== Rabbit RK-13 kidney cell proteins co-purifying with FLAG-tagged rabbit haemorrhagic disease virus p23 versus a FLAG-GFP control ==

Rabbit kidney RK-13 cells were SILAC-labelled and transfected with either FLAG-tagged p23, a small non-structural protein of rabbit haemorrhagic disease virus (a calicivirus), or FLAG-tagged GFP as a control. p23 has no established function, but its counterparts in other caliciviruses act as viroporins, and it associates with endoplasmic reticulum membranes. Complexes were captured on anti-FLAG resin under mild lysis conditions, and the two pull-downs were mixed so their co-purifying host proteins could be compared directly.

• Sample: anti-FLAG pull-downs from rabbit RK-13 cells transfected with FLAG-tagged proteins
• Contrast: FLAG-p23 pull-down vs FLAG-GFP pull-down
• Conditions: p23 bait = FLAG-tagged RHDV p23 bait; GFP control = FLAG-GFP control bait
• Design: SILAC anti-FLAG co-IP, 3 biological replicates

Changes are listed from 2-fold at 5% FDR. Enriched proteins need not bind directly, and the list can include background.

Of 97 proteins tested, 3 were enriched.

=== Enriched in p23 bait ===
Gene	Protein name	Factor	Replicates agreeing	q
HSPH1	Heat shock 110 kDa protein	9.2x	3/3	0.001
HSPA4	Heat shock protein family A (Hsp70) member 4	7.3x	3/3	0.008
HSPA8	Uncharacterized protein	6.7x	3/3	0.002

The enriched proteins are all chaperones of the Hsp70 system: the Hsp110-family members HSPH1 and HSPA4 together with the constitutive Hsp70 HSPA8. Hsp110 proteins act as nucleotide exchange factors for Hsp70, so this set is consistent with a single chaperone complex binding a newly made, membrane-prone viral protein before it inserts into membranes.